Title: Amino acids and organic acids in mouse lung fibroblasts from the bleomycin arm (HILIC LC-MS, positive mode)

Lung fibroblasts from C57BL/6 mice were cultured under the bleomycin condition of a pulmonary fibrosis study and extracted for targeted metabolite measurement in positive ion mode. Bleomycin damages DNA and is used to model lung fibrosis, in which fibroblasts differentiate into myofibroblasts. The panel covers lactate, pyruvate, two citric acid cycle intermediates and amino acids linked to glutamine metabolism.

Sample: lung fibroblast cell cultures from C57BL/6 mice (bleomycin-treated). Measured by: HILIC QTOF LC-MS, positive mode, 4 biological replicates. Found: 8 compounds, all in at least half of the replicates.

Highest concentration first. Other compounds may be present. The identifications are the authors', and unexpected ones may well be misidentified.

Lactic acid
Glutamine
Glutamic acid
Aspartic acid
Alanine
Pyruvic acid
Fumaric acid
2-Oxoglutaric acid

Lactate is the most abundant metabolite in this panel, consistent with the strong glycolytic flux of cultured fibroblasts. Glutamine, glutamate and aspartate follow, consistent with glutamine uptake from the medium and its use to feed the citric acid cycle.